GLYMA_02G047800 40S ribosomal protein S4, Glycine max

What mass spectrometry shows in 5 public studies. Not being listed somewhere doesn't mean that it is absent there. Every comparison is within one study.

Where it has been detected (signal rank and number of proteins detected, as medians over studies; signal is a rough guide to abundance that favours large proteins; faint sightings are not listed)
* radicle: #49 of 3100 (1 study)
* tofu: #87 of 1300 (1 study)
* alternative protein food: #180 of 4300 (1 study)
* miso (microbial community with Glycine max): #160 of 1200 (1 study)
* tempeh (microbial community with Glycine max): #180 of 1100 (1 study)
* leaf: #680 of 4500 (2 studies, 180 to 1200)